# Oryza sativa Protein DETOXIFICATION (OsJ_30230) [B9G4W2]

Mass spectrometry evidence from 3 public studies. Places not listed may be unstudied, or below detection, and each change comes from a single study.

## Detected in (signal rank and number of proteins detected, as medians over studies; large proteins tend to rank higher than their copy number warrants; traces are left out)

* cultured cells | #800 of 1900 (1 study)
* seed | #2900 of 6000 (1 study)

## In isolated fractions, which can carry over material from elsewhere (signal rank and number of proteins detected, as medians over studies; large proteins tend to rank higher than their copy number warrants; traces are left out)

* leaf sheath, plasma membrane | #170 of 1900 (1 study)
* leaf, plasma membrane | #450 of 2000 (1 study)
* etiolated seedling, plasma membrane | #390 of 1500 (1 study)

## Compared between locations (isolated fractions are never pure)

* Oryza sativa | seed vs leaf | 3.9× lower (n=3)